# Drosophila melanogaster Serine protease inhibitor 77Ba (Spn77Ba)

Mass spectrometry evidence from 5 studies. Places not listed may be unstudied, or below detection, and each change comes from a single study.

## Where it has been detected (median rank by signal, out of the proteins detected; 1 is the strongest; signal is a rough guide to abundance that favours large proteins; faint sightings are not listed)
• prepupa  rank 1800 of 6900 (1 study)
• larva  rank 1600 of 5100 (2 studies, 1500 to 1800)
• head  rank 2200 of 5300 (3 studies, 2100 to 2200)

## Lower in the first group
• heterozygous atg2 mutation vs mtDNA mutator alone — whole third instar Drosophila melanogaster larvae — 1.6-fold (n=4)